Trypanosoma brucei Tb927.8.2200 (terbinafine resistance locus protein (yip1), putative)

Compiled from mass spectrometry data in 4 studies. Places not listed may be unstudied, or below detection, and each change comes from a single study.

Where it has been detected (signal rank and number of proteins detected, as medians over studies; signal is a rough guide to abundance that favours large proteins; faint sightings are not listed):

• cultured cells  #840 of 3600 (3 studies, 480 to 1500)
• bloodstream form  #2100 of 3900 (1 study)

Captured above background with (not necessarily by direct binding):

• CARP3-BirA* proximity labelling vs control — streptavidin pull-downs from Trypanosoma brucei bloodstream forms — 2.6× (n=3)